== AB hydrolase superfamily protein YclE (yclE) in Bacillus subtilis ==

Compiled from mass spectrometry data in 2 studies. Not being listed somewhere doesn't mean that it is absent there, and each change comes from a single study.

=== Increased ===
• 3% ethanol (60 min) vs untreated, in stressosome deletion strain — Bacillus subtilis PY79 cells with clean deletion of rsbRA-rsbS and all other stressosome components — 2.6x (n=3)
• 20 h vs 8 h of biofilm growth — pellicle biofilm of Bacillus subtilis NCIB 3610 — 2.3x (n=3)
• 32 h vs 8 h of biofilm growth — pellicle biofilm of Bacillus subtilis NCIB 3610 — 2.9x (n=3)